QKI KH domain-containing RNA-binding protein QKI in Equus caballus

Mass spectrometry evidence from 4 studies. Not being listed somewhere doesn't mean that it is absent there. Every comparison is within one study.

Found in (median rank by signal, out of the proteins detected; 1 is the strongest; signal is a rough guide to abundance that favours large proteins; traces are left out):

* superficial digital flexor tendon — rank 990 of 4600 (1 study)
* deep digital flexor tendon — rank 1000 of 3900 (1 study)
* common digital extensor tendon — rank 1100 of 3800 (1 study)
* myofibroblasts — rank 1300 of 3200 (1 study)
* articular cartilage — rank 1600 of 3000 (1 study)
* left ventricle — rank 2000 of 4500 (1 study)
* right ventricle — rank 2000 of 4600 (1 study)
* left atrium — rank 2100 of 4500 (1 study)
* right atrium — rank 2200 of 4800 (1 study)